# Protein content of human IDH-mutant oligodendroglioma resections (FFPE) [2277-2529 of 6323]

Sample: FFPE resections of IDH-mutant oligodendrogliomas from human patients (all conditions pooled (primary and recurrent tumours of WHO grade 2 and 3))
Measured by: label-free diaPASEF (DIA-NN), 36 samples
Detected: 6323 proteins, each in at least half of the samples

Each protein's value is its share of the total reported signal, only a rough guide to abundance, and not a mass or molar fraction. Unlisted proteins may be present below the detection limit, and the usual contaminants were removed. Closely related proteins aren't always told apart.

2277. DHRS7, Dehydrogenase/reductase SDR family member 7 [Q9Y394] — 83 ppm
2278. ENPP4, Bis(5'-adenosyl)-triphosphatase ENPP4 [Q9Y6X5] — 83 ppm
2279. RAE1, mRNA export factor RAE1 [P78406] — 83 ppm
2280. PI4K2A, Phosphatidylinositol 4-kinase type 2-alpha [Q9BTU6] — 83 ppm
2281. NRXN2, Neurexin-2 [Q9P2S2] — 83 ppm, detected in 35 of 36
2282. ESYT2, Extended synaptotagmin-2 [A0FGR8] — 83 ppm
2283. GLB1, Beta-galactosidase [P16278] — 83 ppm
2284. CADM1, Cell adhesion molecule 1 [Q9BY67] — 83 ppm, detected in 32 of 36
2285. DNAJC6, Auxilin [O75061] — 83 ppm, detected in 35 of 36
2286. PLPP3, Phospholipid phosphatase 3 [O14495] — 83 ppm, detected in 32 of 36
2287. ERAP1, Endoplasmic reticulum aminopeptidase 1 [Q9NZ08] — 83 ppm
2288. MTA1, Metastasis-associated protein MTA1 [Q13330] — 83 ppm
2289. ITGB1, Integrin beta-1 [P05556] — 83 ppm
2290. UQCC1, Ubiquinol-cytochrome c reductase complex assembly factor 1 [Q9NVA1] — 83 ppm
2291. ERH, Enhancer of rudimentary homolog [P84090] — 82 ppm
2292. TUBA8, Tubulin alpha-8 chain [Q9NY65] — 82 ppm, detected in 28 of 36
2293. DCTN3, Dynactin subunit 3 [O75935] — 82 ppm, detected in 31 of 36
2294. VPS33B, Vacuolar protein sorting-associated protein 33B [Q9H267] — 82 ppm
2295. SYNPO, Synaptopodin [Q8N3V7] — 82 ppm, detected in 34 of 36
2296. NELFB, Negative elongation factor B [Q8WX92] — 82 ppm
2297. WDFY3, WD repeat and FYVE domain-containing protein 3 [Q8IZQ1] — 82 ppm
2298. VWA5A, von Willebrand factor A domain-containing protein 5A [O00534] — 82 ppm
2299. SURF1, Surfeit locus protein 1 [Q15526] — 82 ppm
2300. PTX3, Pentraxin-related protein PTX3 [P26022] — 82 ppm, detected in 32 of 36
2301. NUDT5, ADP-sugar pyrophosphatase [Q9UKK9] — 82 ppm
2302. ITPR1, Inositol 1,4,5-trisphosphate-gated calcium channel ITPR1 [Q14643] — 82 ppm, detected in 33 of 36
2303. CCAR1, Cell division cycle and apoptosis regulator protein 1 [Q8IX12] — 82 ppm
2304. STXBP2, Syntaxin-binding protein 2 [Q15833] — 82 ppm
2305. PNPT1, Polyribonucleotide nucleotidyltransferase 1, mitochondrial [Q8TCS8] — 82 ppm
2306. RAD50, DNA repair protein RAD50 [Q92878] — 82 ppm
2307. NPTX1, Neuronal pentraxin-1 [Q15818] — 82 ppm, detected in 31 of 36
2308. C2, Complement C2 [P06681] — 82 ppm, detected in 35 of 36
2309. NUP43, Nucleoporin Nup43 [Q8NFH3] — 82 ppm
2310. BZW1, eIF5-mimic protein 2 [Q7L1Q6] — 82 ppm
2311. IQSEC1, IQ motif and SEC7 domain-containing protein 1 [Q6DN90] — 82 ppm, detected in 35 of 36
2312. TMEM43, Transmembrane protein 43 [Q9BTV4] — 82 ppm
2313. GSK3B, Glycogen synthase kinase-3 beta [P49841] — 82 ppm
2314. RRM2B, Ribonucleoside-diphosphate reductase subunit M2 B [Q7LG56] — 82 ppm
2315. AGTRAP, Type-1 angiotensin II receptor-associated protein [Q6RW13] — 82 ppm, detected in 31 of 36
2316. GLDC, Glycine dehydrogenase (decarboxylating), mitochondrial [P23378] — 82 ppm, detected in 35 of 36
2317. CBX3, Chromobox protein homolog 3 [Q13185] — 82 ppm
2318. CALB2, Calretinin [P22676] — 82 ppm, detected in 34 of 36
2319. UROD, Uroporphyrinogen decarboxylase [P06132] — 82 ppm
2320. USP8, Ubiquitin carboxyl-terminal hydrolase 8 [P40818] — 82 ppm
2321. NDUFAB1, Acyl carrier protein, mitochondrial [O14561] — 82 ppm
2322. HMGB3, High mobility group protein B3 [O15347] — 82 ppm, detected in 33 of 36
2323. MBLAC2, Acyl-coenzyme A thioesterase MBLAC2 [Q68D91] — 82 ppm
2324. IGHG4, Immunoglobulin heavy constant gamma 4 [P01861] — 82 ppm, detected in 24 of 36
2325. MRPL48, Large ribosomal subunit protein mL48 [Q96GC5] — 82 ppm
2326. NUDT16, U8 snoRNA-decapping enzyme [Q96DE0] — 81 ppm, detected in 34 of 36
2327. NBEA, Neurobeachin [Q8NFP9] — 81 ppm
2328. MFAP1, Microfibrillar-associated protein 1 [P55081] — 81 ppm
2329. WDR82, WD repeat-containing protein 82 [Q6UXN9] — 81 ppm
2330. EXOC4, Exocyst complex component 4 [Q96A65] — 81 ppm
2331. DDX24, ATP-dependent RNA helicase DDX24 [Q9GZR7] — 81 ppm, detected in 35 of 36
2332. RAVER1, Ribonucleoprotein PTB-binding 1 [Q8IY67] — 81 ppm
2333. CAMK1, Calcium/calmodulin-dependent protein kinase type 1 [Q14012] — 81 ppm
2334. SELENOH, Selenoprotein H [Q8IZQ5] — 81 ppm
2335. COG1, Conserved oligomeric Golgi complex subunit 1 [Q8WTW3] — 81 ppm
2336. ISOC1, Isochorismatase domain-containing protein 1 [Q96CN7] — 81 ppm
2337. KIFBP, KIF-binding protein [Q96EK5] — 81 ppm
2338. GRIA4, Glutamate receptor 4 [P48058] — 81 ppm, detected in 35 of 36
2339. DDR1, Epithelial discoidin domain-containing receptor 1 [Q08345] — 81 ppm, detected in 35 of 36
2340. FDPS, Farnesyl pyrophosphate synthase [P14324] — 81 ppm
2341. ROBO1, Roundabout homolog 1 [Q9Y6N7] — 81 ppm
2342. PRRC1, Protein PRRC1 [Q96M27] — 81 ppm
2343. MON2, Protein MON2 homolog [Q7Z3U7] — 81 ppm
2344. RBM12B, RNA-binding protein 12B [Q8IXT5] — 81 ppm
2345. SEC13, Protein SEC13 homolog [P55735] — 81 ppm, detected in 35 of 36
2346. MRPL46, Large ribosomal subunit protein mL46 [Q9H2W6] — 81 ppm
2347. GNPDA2, Glucosamine-6-phosphate deaminase 2 [Q8TDQ7] — 81 ppm
2348. MCU, Calcium uniporter protein, mitochondrial [Q8NE86] — 81 ppm
2349. IFIT1, Antiviral innate immune response effector IFIT1 [P09914] — 81 ppm, detected in 35 of 36
2350. OGFR, Opioid growth factor receptor [Q9NZT2] — 81 ppm
2351. TOM1L2, TOM1-like protein 2 [Q6ZVM7] — 81 ppm
2352. CROCC, Rootletin [Q5TZA2] — 80 ppm, detected in 29 of 36
2353. DDX21, Nucleolar RNA helicase 2 [Q9NR30] — 80 ppm
2354. NUP54, Nucleoporin p54 [Q7Z3B4] — 80 ppm
2355. SUPT16H, FACT complex subunit SPT16 [Q9Y5B9] — 80 ppm
2356. FIBP, Acidic fibroblast growth factor intracellular-binding protein [O43427] — 80 ppm
2357. IGF2R, Cation-independent mannose-6-phosphate receptor [P11717] — 80 ppm
2358. RPF2, Ribosome production factor 2 homolog [Q9H7B2] — 80 ppm
2359. PAPSS1, Bifunctional 3'-phosphoadenosine 5'-phosphosulfate synthase 1 [O43252] — 80 ppm
2360. DNAJB11, DnaJ homolog subfamily B member 11 [Q9UBS4] — 80 ppm
2361. LRPAP1, Alpha-2-macroglobulin receptor-associated protein [P30533] — 80 ppm
2362. NDUFB7, NADH dehydrogenase [ubiquinone] 1 beta subcomplex subunit 7 [P17568] — 80 ppm, detected in 34 of 36
2363. THOC5, THO complex subunit 5 [Q13769] — 80 ppm, detected in 28 of 36
2364. GMPPA, Mannose-1-phosphate guanylyltransferase regulatory subunit alpha [Q96IJ6] — 80 ppm
2365. PWP2, Periodic tryptophan protein 2 homolog [Q15269] — 80 ppm, detected in 35 of 36
2366. INTS11, Integrator complex subunit 11 [Q5TA45] — 80 ppm, detected in 35 of 36
2367. COQ6, Ubiquinone biosynthesis monooxygenase COQ6, mitochondrial [Q9Y2Z9] — 80 ppm
2368. MADD, MAP kinase-activating death domain protein [Q8WXG6] — 80 ppm
2369. GRIPAP1, GRIP1-associated protein 1 [Q4V328] — 80 ppm
2370. CAMSAP2, Calmodulin-regulated spectrin-associated protein 2 [Q08AD1] — 80 ppm
2371. EXD2, Exonuclease 3'-5' domain-containing protein 2 [Q9NVH0] — 80 ppm
2372. TARS2, Threonine--tRNA ligase, mitochondrial [Q9BW92] — 80 ppm
2373. MPG, DNA-3-methyladenine glycosylase [P29372] — 80 ppm
2374. WASL, Actin nucleation-promoting factor WASL [O00401] — 80 ppm
2375. PACSIN2, Protein kinase C and casein kinase substrate in neurons protein 2 [Q9UNF0] — 80 ppm
2376. THOC3, THO complex subunit 3 [Q96J01] — 80 ppm
2377. AP3M1, AP-3 complex subunit mu-1 [Q9Y2T2] — 80 ppm
2378. COMMD3, COMM domain-containing protein 3 [Q9UBI1] — 80 ppm
2379. ARFGAP1, ADP-ribosylation factor GTPase-activating protein 1 [Q8N6T3] — 79 ppm
2380. LSM6, U6 snRNA-associated Sm-like protein LSm6 [P62312] — 79 ppm
2381. MCCC1, Methylcrotonoyl-CoA carboxylase subunit alpha, mitochondrial [Q96RQ3] — 79 ppm
2382. LYPLAL1, Lysophospholipase-like protein 1 [Q5VWZ2] — 79 ppm
2383. QARS1, Glutamine--tRNA ligase [P47897] — 79 ppm
2384. CACYBP, Calcyclin-binding protein [Q9HB71] — 79 ppm
2385. SCLY, Selenocysteine lyase [Q96I15] — 79 ppm
2386. NCSTN, Nicastrin [Q92542] — 79 ppm
2387. STARD7, StAR-related lipid transfer protein 7, mitochondrial [Q9NQZ5] — 79 ppm
2388. RABGEF1, Rab5 GDP/GTP exchange factor [Q9UJ41] — 79 ppm, detected in 35 of 36
2389. UBE2Z, Ubiquitin-conjugating enzyme E2 Z [Q9H832] — 79 ppm
2390. TECPR1, Tectonin beta-propeller repeat-containing protein 1 [Q7Z6L1] — 79 ppm, detected in 34 of 36
2391. RFTN1, Raftlin [Q14699] — 79 ppm
2392. PRKCG, Protein kinase C gamma type [P05129] — 79 ppm, detected in 30 of 36
2393. PAIP1, Polyadenylate-binding protein-interacting protein 1 [Q9H074] — 79 ppm
2394. MRPS22, Small ribosomal subunit protein mS22 [P82650] — 79 ppm
2395. PGGT1B, Geranylgeranyl transferase type-1 subunit beta [P53609] — 79 ppm, detected in 33 of 36
2396. YLPM1, YLP motif-containing protein 1 [P49750] — 79 ppm
2397. DDHD1, Phospholipase DDHD1 [Q8NEL9] — 79 ppm, detected in 34 of 36
2398. AP1B1, AP-1 complex subunit beta-1 [Q10567] — 79 ppm
2399. PITPNB, Phosphatidylinositol transfer protein beta isoform [P48739] — 79 ppm
2400. NRBP1, Nuclear receptor-binding protein [Q9UHY1] — 79 ppm
2401. DYNLT1, Dynein light chain Tctex-type 1 [P63172] — 79 ppm
2402. XRN2, 5'-3' exoribonuclease 2 [Q9H0D6] — 79 ppm
2403. HSPBP1, Hsp70-binding protein 1 [Q9NZL4] — 79 ppm
2404. CTPS2, CTP synthase 2 [Q9NRF8] — 79 ppm
2405. SLC12A9, Solute carrier family 12 member 9 [Q9BXP2] — 78 ppm
2406. PABPC4, Polyadenylate-binding protein 4 [Q13310] — 78 ppm, detected in 35 of 36
2407. NEK7, Serine/threonine-protein kinase Nek7 [Q8TDX7] — 78 ppm
2408. MRPS23, Small ribosomal subunit protein mS23 [Q9Y3D9] — 78 ppm
2409. HS1BP3, HCLS1-binding protein 3 [Q53T59] — 78 ppm
2410. GCDH, Glutaryl-CoA dehydrogenase, mitochondrial [Q92947] — 78 ppm
2411. SURF4, Surfeit locus protein 4 [O15260] — 78 ppm
2412. LY6H, Lymphocyte antigen 6H [O94772] — 78 ppm, detected in 25 of 36
2413. AQP1, Aquaporin-1 [P29972] — 78 ppm
2414. SLC6A9, Sodium- and chloride-dependent glycine transporter 1 [P48067] — 78 ppm, detected in 28 of 36
2415. ARMCX3, Armadillo repeat-containing X-linked protein 3 [Q9UH62] — 78 ppm
2416. REEP5, Receptor expression-enhancing protein 5 [Q00765] — 78 ppm
2417. SLC25A36, Solute carrier family 25 member 36 [Q96CQ1] — 78 ppm, detected in 32 of 36
2418. PPFIA1, Liprin-alpha-1 [Q13136] — 78 ppm
2419. SETD7, Histone-lysine N-methyltransferase SETD7 [Q8WTS6] — 78 ppm
2420. EEA1, Early endosome antigen 1 [Q15075] — 78 ppm
2421. GIPC1, PDZ domain-containing protein GIPC1 [O14908] — 78 ppm
2422. HACE1, E3 ubiquitin-protein ligase HACE1 [Q8IYU2] — 78 ppm
2423. ARMC1, Armadillo repeat-containing protein 1 [Q9NVT9] — 78 ppm
2424. BTN3A3, Butyrophilin subfamily 3 member A3 [O00478] — 78 ppm
2425. UMPS, Uridine 5'-monophosphate synthase [P11172] — 78 ppm
2426. SUGT1, Protein SGT1 homolog [Q9Y2Z0] — 78 ppm
2427. COMMD5, COMM domain-containing protein 5 [Q9GZQ3] — 78 ppm, detected in 35 of 36
2428. TUBG1, Tubulin gamma-1 chain [P23258] — 78 ppm
2429. GGH, Gamma-glutamyl hydrolase [Q92820] — 78 ppm
2430. DTYMK, Thymidylate kinase [P23919] — 78 ppm
2431. CLIC1, Chloride intracellular channel protein 1 [O00299] — 78 ppm
2432. SRPK2, SRSF protein kinase 2 [P78362] — 78 ppm
2433. S100A13, Protein S100-A13 [Q99584] — 78 ppm, detected in 34 of 36
2434. NIBAN2, Protein Niban 2 [Q96TA1] — 78 ppm
2435. GGT5, Glutathione hydrolase 5 proenzyme [P36269] — 78 ppm
2436. ADGRL3, Adhesion G protein-coupled receptor L3 [Q9HAR2] — 78 ppm, detected in 35 of 36
2437. POLR2E, DNA-directed RNA polymerases I, II, and III subunit RPABC1 [P19388] — 78 ppm
2438. TAB1, TGF-beta-activated kinase 1 and MAP3K7-binding protein 1 [Q15750] — 77 ppm
2439. SH3KBP1, SH3 domain-containing kinase-binding protein 1 [Q96B97] — 77 ppm, detected in 35 of 36
2440. POMGNT2, Protein O-linked-mannose beta-1,4-N-acetylglucosaminyltransferase 2 [Q8NAT1] — 77 ppm
2441. DOCK7, Dedicator of cytokinesis protein 7 [Q96N67] — 77 ppm
2442. ABHD4, (Lyso)-N-acylphosphatidylethanolamine lipase [Q8TB40] — 77 ppm, detected in 35 of 36
2443. EXOC1, Exocyst complex component 1 [Q9NV70] — 77 ppm
2444. MAPK8IP3, C-Jun-amino-terminal kinase-interacting protein 3 [Q9UPT6] — 77 ppm
2445. USP39, Ubiquitin carboxyl-terminal hydrolase 39 [Q53GS9] — 77 ppm
2446. PFDN2, Prefoldin subunit 2 [Q9UHV9] — 77 ppm
2447. ISOC2, Isochorismatase domain-containing protein 2 [Q96AB3] — 77 ppm
2448. CAMSAP3, Calmodulin-regulated spectrin-associated protein 3 [Q9P1Y5] — 77 ppm, detected in 35 of 36
2449. SHPK, Sedoheptulokinase [Q9UHJ6] — 77 ppm
2450. LINGO1, Leucine-rich repeat and immunoglobulin-like domain-containing nogo receptor-interacting protein 1 [Q96FE5] — 77 ppm, detected in 35 of 36
2451. TACO1, Translational activator of cytochrome c oxidase 1 [Q9BSH4] — 77 ppm
2452. STXBP3, Syntaxin-binding protein 3 [O00186] — 77 ppm
2453. PREX1, Phosphatidylinositol 3,4,5-trisphosphate-dependent Rac exchanger 1 protein [Q8TCU6] — 77 ppm, detected in 35 of 36
2454. GOLIM4, Golgi integral membrane protein 4 [O00461] — 77 ppm
2455. PLEKHA2, Pleckstrin homology domain-containing family A member 2 [Q9HB19] — 77 ppm
2456. ECSIT, Evolutionarily conserved signaling intermediate in Toll pathway, mitochondrial [Q9BQ95] — 77 ppm
2457. TUBGCP6, Gamma-tubulin complex component 6 [Q96RT7] — 77 ppm, detected in 34 of 36
2458. DNPH1, 5-hydroxymethyl-dUMP N-hydrolase [O43598] — 77 ppm
2459. USP47, Ubiquitin carboxyl-terminal hydrolase 47 [Q96K76] — 77 ppm
2460. IGLV3-10, Immunoglobulin lambda variable 3-10 [A0A075B6K4] — 77 ppm, detected in 33 of 36
2461. SERPINB9, Serpin B9 [P50453] — 77 ppm
2462. STK24, Serine/threonine-protein kinase 24 [Q9Y6E0] — 77 ppm
2463. PICK1, PRKCA-binding protein [Q9NRD5] — 76 ppm, detected in 28 of 36
2464. EMC2, ER membrane protein complex subunit 2 [Q15006] — 76 ppm
2465. WIPF2, WAS/WASL-interacting protein family member 2 [Q8TF74] — 76 ppm, detected in 35 of 36
2466. RMND1, Required for meiotic nuclear division protein 1 homolog [Q9NWS8] — 76 ppm
2467. MCAM, Cell surface glycoprotein MUC18 [P43121] — 76 ppm
2468. SORT1, Sortilin [Q99523] — 76 ppm
2469. PDE6D, Retinal rod rhodopsin-sensitive cGMP 3',5'-cyclic phosphodiesterase subunit delta [O43924] — 76 ppm
2470. SPART, Spartin [Q8N0X7] — 76 ppm
2471. DAGLB, Diacylglycerol lipase-beta [Q8NCG7] — 76 ppm, detected in 35 of 36
2472. TCAF1, TRPM8 channel-associated factor 1 [Q9Y4C2] — 76 ppm
2473. KPNA6, Importin subunit alpha-7 [O60684] — 76 ppm
2474. PLCD3, 1-phosphatidylinositol 4,5-bisphosphate phosphodiesterase delta-3 [Q8N3E9] — 76 ppm
2475. MYO1D, Unconventional myosin-Id [O94832] — 76 ppm, detected in 35 of 36
2476. PTPRE, Receptor-type tyrosine-protein phosphatase epsilon [P23469] — 76 ppm
2477. RIMS1, Regulating synaptic membrane exocytosis protein 1 [Q86UR5] — 76 ppm, detected in 32 of 36
2478. SNX17, Sorting nexin-17 [Q15036] — 76 ppm
2479. GALM, Galactose mutarotase [Q96C23] — 76 ppm, detected in 32 of 36
2480. OPCML, Opioid-binding protein/cell adhesion molecule [Q14982] — 76 ppm, detected in 34 of 36
2481. ITGAM, Integrin alpha-M [P11215] — 76 ppm
2482. RPA3, Replication protein A 14 kDa subunit [P35244] — 76 ppm
2483. CNTFR, Ciliary neurotrophic factor receptor subunit alpha [P26992] — 76 ppm, detected in 34 of 36
2484. SON, Protein SON [P18583] — 76 ppm
2485. PRUNE2, Protein prune homolog 2 [Q8WUY3] — 76 ppm, detected in 35 of 36
2486. SCFD1, Sec1 family domain-containing protein 1 [Q8WVM8] — 76 ppm
2487. HSP90AA2P, Heat shock protein HSP 90-alpha A2 [Q14568] — 76 ppm, detected in 34 of 36
2488. WDR77, Methylosome protein WDR77 [Q9BQA1] — 76 ppm
2489. HIRIP3, HIRA-interacting protein 3 [Q9BW71] — 76 ppm, detected in 35 of 36
2490. DLGAP1, Disks large-associated protein 1 [O14490] — 76 ppm, detected in 35 of 36
2491. SMARCE1, SWI/SNF-related matrix-associated actin-dependent regulator of chromatin subfamily E member 1 [Q969G3] — 76 ppm, detected in 35 of 36
2492. P2RY12, P2Y purinoceptor 12 [Q9H244] — 75 ppm, detected in 30 of 36
2493. SMARCA4, SWI/SNF-related matrix-associated actin-dependent regulator of chromatin subfamily A member 4 [P51532] — 75 ppm
2494. OTUD6B, Deubiquitinase OTUD6B [Q8N6M0] — 75 ppm, detected in 34 of 36
2495. PRKCB, Protein kinase C beta type [P05771] — 75 ppm, detected in 34 of 36
2496. DDI2, Protein DDI1 homolog 2 [Q5TDH0] — 75 ppm
2497. DENND10, DENN domain-containing protein 10 [Q8TCE6] — 75 ppm, detected in 35 of 36
2498. RALGAPB, Ral GTPase-activating protein subunit beta [Q86X10] — 75 ppm
2499. RBM25, RNA-binding protein 25 [P49756] — 75 ppm
2500. QPCTL, Glutaminyl-peptide cyclotransferase-like protein [Q9NXS2] — 75 ppm
2501. MRPL43, Large ribosomal subunit protein mL43 [Q8N983] — 75 ppm, detected in 32 of 36
2502. EIF2AK4, eIF-2-alpha kinase GCN2 [Q9P2K8] — 75 ppm, detected in 32 of 36
2503. CPE, Carboxypeptidase E [P16870] — 75 ppm, detected in 35 of 36
2504. TBC1D10B, TBC1 domain family member 10B [Q4KMP7] — 75 ppm
2505. AP3S2, AP-3 complex subunit sigma-2 [P59780] — 75 ppm, detected in 34 of 36
2506. RBFOX2, RNA binding protein fox-1 homolog 2 [O43251] — 75 ppm
2507. CLUH, Clustered mitochondria protein homolog [O75153] — 75 ppm
2508. SLC12A2, Solute carrier family 12 member 2 [P55011] — 75 ppm
2509. SRP72, Signal recognition particle subunit SRP72 [O76094] — 75 ppm
2510. SLC16A1, Monocarboxylate transporter 1 [P53985] — 75 ppm, detected in 35 of 36
2511. NCK1, SH2/SH3 adapter protein NCK1 [P16333] — 75 ppm
2512. NUP133, Nuclear pore complex protein Nup133 [Q8WUM0] — 75 ppm
2513. RGS12, Regulator of G-protein signaling 12 [O14924] — 75 ppm, detected in 35 of 36
2514. PDE1B, Dual specificity calcium/calmodulin-dependent 3',5'-cyclic nucleotide phosphodiesterase 1B [Q01064] — 75 ppm, detected in 27 of 36
2515. UBE3A, Ubiquitin-protein ligase E3A [Q05086] — 75 ppm
2516. PSD3, PH and SEC7 domain-containing protein 3 [Q9NYI0] — 75 ppm, detected in 35 of 36
2517. GALC, Galactocerebrosidase [P54803] — 75 ppm, detected in 32 of 36
2518. PIGK, GPI-anchor transamidase [Q92643] — 75 ppm
2519. STRN, Striatin [O43815] — 75 ppm
2520. MYL6B, Myosin light chain 6B [P14649] — 75 ppm
2521. EDC4, Enhancer of mRNA-decapping protein 4 [Q6P2E9] — 75 ppm
2522. ADSS2, Adenylosuccinate synthetase isozyme 2 [P30520] — 75 ppm
2523. CIAPIN1, Anamorsin [Q6FI81] — 74 ppm, detected in 35 of 36
2524. UBA3, NEDD8-activating enzyme E1 catalytic subunit [Q8TBC4] — 74 ppm
2525. SEC11C, Signal peptidase complex catalytic subunit SEC11C [Q9BY50] — 74 ppm
2526. BCHE, Cholinesterase [P06276] — 74 ppm, detected in 35 of 36
2527. DYNC1I1, Cytoplasmic dynein 1 intermediate chain 1 [O14576] — 74 ppm
2528. NDUFB6, NADH dehydrogenase [ubiquinone] 1 beta subcomplex subunit 6 [O95139] — 74 ppm
2529. SLC25A17, Peroxisomal membrane protein PMP34 [O43808] — 74 ppm, detected in 32 of 36